== Heterogeneous nuclear ribonucleoprotein H (HNRNPH1) in Homo sapiens (entries 1 to 262 of 1314) ==

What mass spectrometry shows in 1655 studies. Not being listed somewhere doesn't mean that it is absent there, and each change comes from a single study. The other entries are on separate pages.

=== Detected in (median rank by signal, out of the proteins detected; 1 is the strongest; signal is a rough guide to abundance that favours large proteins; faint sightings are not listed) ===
1411H cells  #14 of 2100 (1 study)
D283 Med cells  #32 of 9600 (1 study)
HEK293T cells (Homo sapiens with Severe acute respiratory syndrome coronavirus 2)  #26 of 5200 (1 study)
OV231 cells  #34 of 7200 (1 study)
hESC-derived organoids  #36 of 7200 (1 study)
PSN1 cells  #48 of 8900 (1 study)
A549 cells (Homo sapiens with Human adenovirus C serotype 5)  #44 of 5600 (1 study)
iPSC-derived cardiac cells  #49 of 6800 (1 study)
PEO1 cells  #49 of 6300 (1 study)
Merkel cell carcinoma xenograft tumor (Homo sapiens with Mus musculus)  #65 of 11000 (1 study)
stem cell-derived islets  #44 of 4700 (1 study)
KARPAS-45 cells  #38 of 3400 (1 study)
KBM-7 cells  #61 of 7500 (1 study)
pluripotent stem cell-derived neurons  #45 of 4100 (1 study)
P12-ICHIKAWA cells  #41 of 3300 (1 study)
HEL cells  #56 of 5500 (1 study)
ML-2 cells  #60 of 5800 (1 study)
neural stem cells  #73 of 8400 (2 studies, 35 to 110)
Ewing sarcoma cells  #69 of 7300 (1 study)
OCI-AML5 cells  #62 of 5900 (1 study)
KG-1a cells  #64 of 6000 (1 study)
HMC3 cells  #74 of 8100 (2 studies, 48 to 100)
colon cancer cells  #66 of 6100 (1 study)
HPB-ALL cells  #49 of 3200 (1 study)
UT-7 cells  #67 of 5900 (1 study)
ALL-SIL cells  #51 of 3300 (1 study)
SK-N-SH cells  #52 of 3300 (1 study)
NT2-D1 cells  #63 of 4800 (1 study)
KYSE-270 cells  #83 of 8300 (1 study)
MEL202 R625G-DEG cells  #82 of 7900 (1 study)
NCI-H660 cells  #90 of 9500 (1 study)
OVCAR-3 cells  #80 of 7300 (3 studies, 36 to 140)
RS4;11 cells  #72 of 5800 (1 study)
LOUCY cells  #57 of 3600 (1 study)
CCRF-CEM cells  #57 of 3600 (1 study)
peripheral blood leukemia cells  #71 of 5600 (3 studies, 63 to 81)
BE(2)-C cells  #70 of 5400 (2 studies, 68 to 72)
kidney organoids  #60 of 3800 (2 studies, 27 to 92)
neural stem cell spheroids  #50 of 2600 (1 study)
MM6 cells  #76 of 5900 (1 study)
EBC-1 cells  #70 of 5000 (2 studies, 48 to 93)
HUVEC-CS cells  #77 of 5900 (1 study)
LS1034 cells  #89 of 7900 (1 study)
SK-N-SH cells (Homo sapiens with West Nile virus)  #58 of 3200 (1 study)
BeWo b30 cells  #65 of 4000 (1 study)
THP-1 cells (Homo sapiens with Semliki Forest virus)  #72 of 4900 (1 study)
LS174T cells  #71 of 4700 (2 studies, 67 to 75)
OV81.2 cells  #89 of 7200 (1 study)
NT2 cells  #82 of 6100 (2 studies, 55 to 110)
MO3.13 cells  #46 of 1800 (4 studies, 11 to 110)
peripheral blood AML blasts  #80 of 5500 (1 study)
Huh-7 Lunet cells  #56 of 2700 (1 study)
LM3 cells  #79 of 5300 (1 study)
RH36 cells  #71 of 4300 (1 study)
SK-N-SH cells (Homo sapiens with Japanese encephalitis virus)  #62 of 3200 (1 study)
PEER cells  #64 of 3400 (1 study)
IMR-32 cells  #62 of 3200 (1 study)
LP-1 cells  #100 of 8100 (1 study)
CD34+ bone marrow cells  #71 of 4100 (1 study)
GAMG cells  #94 of 7000 (2 studies, 59 to 130)
Mono-Mac-6 cells  #88 of 6000 (1 study)
mobilized peripheral blood CD34+ cells  #100 of 8300 (1 study)
PLB-985 cells  #88 of 5900 (1 study)
HSB-2 cells  #66 of 3300 (1 study)
T-ALL cells  #80 of 4800 (2 studies, 77 to 82)
cultured cancer cells  #110 of 8300 (1 study)
MOLT-16 cells  #68 of 3400 (1 study)
leukemic stem/progenitor cells  #100 of 7800 (1 study)
Patu-T cells  #62 of 2800 (1 study)
CHLA-266 cells  #62 of 2700 (1 study)
U251 cells  #88 of 5400 (3 studies, 85 to 190)
SW48 cells  #70 of 3400 (1 study)
MD55A3 cells  #110 of 7700 (1 study)
frontal lobe  #66 of 3000 (1 study)
HEL92.1.7 cells  #93 of 5800 (1 study)
B-ALL cells  #52 of 1800 (1 study)
Jurkat cells  #92 of 5600 (17 studies, middle half 52 to 260)
SIG-M5 cells  #94 of 5800 (1 study)
143B cells  #83 of 4500 (1 study)
acute myeloid leukemia cells  #81 of 4300 (1 study)
HMy2.C1R cells  #110 of 7700 (1 study)
SKM-1 cells  #96 of 6000 (1 study)
EOL-1 cells  #96 of 5900 (1 study)
A375R cells  #95 of 5600 (1 study)
OPM-2 cells  #110 of 8100 (1 study)
iPSC-derived myoblasts  #96 of 5700 (1 study)
MDA-MB-435 cells  #58 of 2000 (1 study)
Huh7 cells  #110 of 6900 (13 studies, middle half 63 to 120)
patient-derived glioblastoma cells  #83 of 4100 (1 study)
LGG275 astrocytoma cells  #95 of 5300 (1 study)
SK-N-BE(2) cells (Homo sapiens with Human alphaherpesvirus 3)  #98 of 5600 (1 study)
KG-1 cells  #100 of 6000 (1 study)
PL-21 cells  #100 of 5700 (1 study)
naive T cells  #97 of 5400 (1 study)
H460 cells  #92 of 4800 (2 studies, 46 to 140)
SU.86.86 cells  #120 of 7900 (1 study)
MOLM-13 cells  #92 of 4800 (4 studies, 43 to 200)
H441 cells  #120 of 7600 (3 studies, 87 to 200)
endometrium  #84 of 4000 (1 study)
HSC-6 cells  #76 of 3200 (1 study)
gastric cancer cell lines  #120 of 7500 (1 study)
differentiated SH-SY5Y cells  #50 of 1300 (1 study)
HEK293 cells  #100 of 5400 (53 studies, middle half 70 to 190)
breast cell lines  #67 of 2300 (1 study)
THP-1 cells  #92 of 4400 (20 studies, middle half 64 to 180)
thymus  #77 of 3100 (1 study)
H1299 cells  #120 of 7300 (3 studies, 77 to 180)
BT40 cells  #95 of 4600 (1 study)
SUP-T1 cells  #72 of 2700 (2 studies, 50 to 95)
trophectoderm-like cells  #130 of 8600 (1 study)
HSMM-C3 cells  #90 of 4100 (1 study)
brainstem organoids  #77 of 3000 (1 study)
RPMI-8226 cells  #98 of 4900 (3 studies, 62 to 100)
memory T cells  #100 of 5500 (1 study)
bone marrow stromal stem cells  #86 of 3700 (1 study)
AC16 cells  #110 of 6500 (2 studies, 84 to 140)
NBL-S cells  #89 of 3900 (1 study)
Huh7 cells (Homo sapiens with Dengue virus)  #61 of 1800 (1 study)
HAP1 cells  #120 of 7000 (11 studies, middle half 74 to 310)
WM239A cells  #120 of 7200 (1 study)
SD-1 cells  #110 of 5700 (1 study)
induced pluripotent stem cells  #120 of 7000 (20 studies, middle half 74 to 160)
pluripotent stem cells  #110 of 5600 (1 study)
VCaP cells  #120 of 6300 (2 studies, 110 to 120)
OMM2.3 cells  #85 of 3300 (1 study)
BT12 cells  #72 of 2400 (1 study)
C1R cells  #71 of 2200 (1 study)
SH-SY5Y cells  #130 of 7100 (16 studies, middle half 78 to 180)
jejunal enteroids  #120 of 6700 (1 study)
LUHMES cells  #100 of 4700 (2 studies, 52 to 160)
OCI-AML3 cells  #100 of 4300 (3 studies, 89 to 330)
CuFi-5 cells  #93 of 3700 (1 study)
HEK293T cells  #110 of 4700 (50 studies, middle half 63 to 160)
NLF cells  #93 of 3600 (1 study)
WaGa cells (Homo sapiens with Merkel cell polyomavirus)  #100 of 4200 (1 study)
OECM-1 cells  #130 of 6700 (1 study)
ECRF24 cells  #91 of 3300 (1 study)
SK-N-BE(2)-C cells  #110 of 4700 (1 study)
liver sinusoidal endothelial cells  #130 of 6800 (1 study)
Huh7 cells (Homo sapiens with Zika virus)  #68 of 1800 (1 study)
peripheral blood leukocytes  #100 of 4100 (1 study)
H4 cells  #120 of 5100 (1 study)
UM-UC-3 cells  #100 of 4100 (2 studies, 87 to 120)
ME-1 cells  #120 of 5800 (1 study)
enteroids  #130 of 6300 (1 study)
CHP-212 cells  #71 of 1900 (1 study)
medulloblastoma tumor  #150 of 8300 (1 study)
SW480 cells  #130 of 6500 (9 studies, middle half 90 to 250)
MKL-1 cells (Homo sapiens with Merkel cell polyomavirus)  #100 of 3900 (1 study)
H9 embryonic stem cells  #110 of 4600 (1 study)
TEX cells  #130 of 6800 (1 study)
A549 cells (Homo sapiens with Influenza A virus)  #140 of 7100 (4 studies, 86 to 480)
A549-ACE2 cells (Homo sapiens with Severe acute respiratory syndrome coronavirus 2)  #120 of 5700 (3 studies, 60 to 590)
HD-MB03 cells  #110 of 4300 (2 studies, 57 to 160)
iPSC-derived midbrain progenitor cells  #140 of 6700 (1 study)
A2780 cells  #130 of 6100 (4 studies, 53 to 200)
iPSC-derived neurons  #140 of 6800 (6 studies, 15 to 290)
MIA PaCa-2 cells  #120 of 5100 (13 studies, middle half 90 to 160)
brain organoids (Homo sapiens with Oropouche virus)  #120 of 5200 (1 study)
K562 cells  #130 of 5900 (24 studies, middle half 88 to 280)
OVCAR-8 cells  #130 of 6000 (3 studies, 120 to 780)
MEG-01 cells  #150 of 7300 (2 studies, 110 to 190)
C-28/I2 cells  #110 of 3800 (1 study)
mammary epithelial and breast cancer cell lines  #110 of 4300 (1 study)
cortical neurons  #82 of 2200 (1 study)
induced neurons  #140 of 5900 (5 studies, 89 to 270)
Huh7 xenograft tumor (Homo sapiens with Mus musculus)  #120 of 4400 (1 study)
teratoma  #100 of 3400 (1 study)
451Lu cells  #110 of 4000 (1 study)
HepG2 cells  #140 of 5700 (22 studies, middle half 120 to 220)
A549-ACE2 cells (Homo sapiens with Severe acute respiratory syndrome-related coronavirus)  #140 of 5700 (1 study)
CD4+ T cells  #95 of 2700 (5 studies, 46 to 280)
medulloblastoma  #160 of 7700 (2 studies, 140 to 180)
JeKo-1 cells  #140 of 5500 (1 study)
QBI-293 cells  #160 of 7000 (1 study)
HK-2 cells  #130 of 4600 (2 studies, 58 to 200)
RD cells  #170 of 7700 (2 studies, 160 to 170)
cholangiocytes  #160 of 7500 (1 study)
naive B cells  #110 of 3300 (2 studies, 91 to 130)
NCI-H23 cells  #150 of 6100 (2 studies, 120 to 180)
Expi293F cells  #110 of 3400 (1 study)
iPSC-derived skeletal muscle cells  #65 of 1200 (1 study)
skeletal muscle organoids  #58 of 920 (1 study)
Flp-In 293 cells  #170 of 7700 (1 study)
JJN-3 cells  #180 of 8400 (1 study)
JHOC-5 cells  #160 of 6900 (2 studies, 120 to 200)
TIG-3 cells  #160 of 6700 (1 study)
SW1990 cells  #160 of 7000 (1 study)
SU-DIPGXIII cells  #99 of 2600 (1 study)
Burkitt lymphoma tumor  #140 of 4900 (1 study)
Huh7 cells (Homo sapiens with Poliovirus)  #82 of 1800 (1 study)
AML cells  #150 of 5700 (3 studies, 62 to 340)
embryoid bodies  #170 of 7200 (1 study)
A549-ACE2 cells  #150 of 5700 (3 studies, 72 to 580)
Ramos cells  #130 of 4500 (5 studies, 85 to 530)
SW620 cells  #140 of 5000 (6 studies, 46 to 300)
A375 cells  #150 of 5600 (16 studies, middle half 82 to 200)
lentoid bodies  #190 of 8700 (1 study)
HCT116 cells  #150 of 5100 (34 studies, middle half 97 to 260)
H1688 cells  #95 of 2200 (1 study)
lymphoma cell lines  #200 of 9100 (1 study)
WPMY-1 cells  #110 of 3100 (1 study)
NCH82 cells  #100 of 2600 (1 study)
EGI-1 cells  #160 of 5800 (1 study)
lung adenocarcinoma cells  #160 of 5600 (3 studies, 72 to 370)
SET-2 cells  #160 of 5900 (1 study)
ACHN cells  #120 of 3400 (1 study)
SKOV3-IP1 cells  #170 of 6300 (1 study)
iPS cells  #120 of 3400 (5 studies, 100 to 160)
MM.1S cells  #160 of 5400 (7 studies, 96 to 520)
Ewing sarcoma xenograft tumors (Homo sapiens with Mus musculus)  #160 of 5600 (1 study)
neural progenitor cells  #130 of 4000 (6 studies, 67 to 190)
cardiac organoids  #150 of 5200 (2 studies, 150 to 160)
cancer cell lines  #180 of 6900 (2 studies, 110 to 240)
HEK293 Flp-In cells  #200 of 8400 (1 study)
RPTEC/TERT1 cells  #120 of 3300 (2 studies, 120 to 130)
hTERT RPE-1 cells  #180 of 7100 (3 studies, 100 to 380)
LNCaP-abl cells  #93 of 1900 (1 study)
SK-MEL-239 cells  #150 of 4700 (1 study)
HBEC3-KT cells  #150 of 4600 (1 study)
HMEC-1 cells  #120 of 3300 (1 study)
SiHa cells  #82 of 1400 (1 study)
A549 cells (Homo sapiens with Influenza B virus)  #160 of 5300 (1 study)
NCI-H1650 cells  #130 of 3300 (1 study)
metastatic pancreatic ductal adenocarcinoma tumor  #180 of 7000 (1 study)
craniopharyngioma  #130 of 3600 (1 study)
OCI-AML2 cells  #160 of 5200 (2 studies, 100 to 220)
NALM-6 cells  #200 of 8100 (1 study)
cerebral organoids  #160 of 5400 (9 studies, middle half 100 to 190)
C-33 A cells  #82 of 1400 (1 study)
tumor pericytes  #170 of 5600 (1 study)
hematopoietic stem cells  #130 of 3500 (1 study)
Capan-2 cells  #110 of 2400 (3 studies, 100 to 170)
HGEK-16 gingival keratinocytes  #120 of 3100 (1 study)
CD8+ CAR-T cells  #180 of 6400 (1 study)
PNT1A cells  #160 of 5300 (1 study)
bronchial epithelial cells (Homo sapiens with Severe acute respiratory syndrome-related coronavirus)  #170 of 5400 (1 study)
meibomian gland carcinoma cells  #140 of 3800 (1 study)
A549-hACE2 cells  #190 of 6700 (1 study)
iPSC-derived dopaminergic neurons  #210 of 8800 (1 study)
DU145 cells  #180 of 6200 (2 studies, 160 to 200)
ERα-CALUX cells  #160 of 4700 (1 study)
embryonic stem cells  #190 of 7100 (6 studies, 39 to 630)
HL-60 cells  #160 of 4600 (6 studies, 75 to 320)
A549-hACE2 cells (Homo sapiens with Severe acute respiratory syndrome coronavirus 2)  #190 of 6700 (1 study)
brain microvascular endothelial cells  #160 of 4900 (5 studies, 140 to 180)
SK-N-BE(2) cells  #190 of 6600 (2 studies, 75 to 300)
22Rv1 cells  #160 of 5100 (9 studies, middle half 70 to 180)
brain endothelial cells  #220 of 8500 (1 study)
N/TERT keratinocytes  #160 of 4700 (1 study)
tonsil  #140 of 3600 (2 studies, 77 to 200)
HGEK-16 gingival keratinocytes (Homo sapiens with Aggregatibacter aphrophilus with Aggregatibacter actinomycetemcomitans)  #140 of 3300 (1 study)
2102Ep cells  #130 of 3200 (1 study)
KGN cells  #150 of 4100 (3 studies, 120 to 270)
bone marrow  #150 of 3800 (2 studies, 100 to 200)
COR-L24 cells  #220 of 8500 (1 study)
Ishikawa cells  #180 of 5400 (2 studies, 76 to 280)
bronchial epithelial cells (Homo sapiens with Severe acute respiratory syndrome coronavirus 2)  #180 of 5400 (1 study)
regulatory T cells  #130 of 3100 (1 study)
HPAF-II cells  #150 of 3800 (2 studies, 120 to 180)
HGEK-16 gingival keratinocytes (Homo sapiens with Aggregatibacter actinomycetemcomitans)  #140 of 3300 (1 study)
BJ-5ta cells  #190 of 6400 (1 study)